Cavia porcellus Uncharacterized protein (NAPG) [A0A286XQ02]

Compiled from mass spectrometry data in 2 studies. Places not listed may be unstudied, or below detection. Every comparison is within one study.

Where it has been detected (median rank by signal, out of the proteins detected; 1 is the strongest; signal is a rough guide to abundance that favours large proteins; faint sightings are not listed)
• retina: #970 of 6600 (1 study)
• sclera: #1300 of 6100 (1 study)
• choroid: #1600 of 6700 (1 study)

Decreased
• aortic constriction plus isoproterenol heart failure vs sham control [left ventricle free wall of guinea pig hearts]: 1.3× (n=4)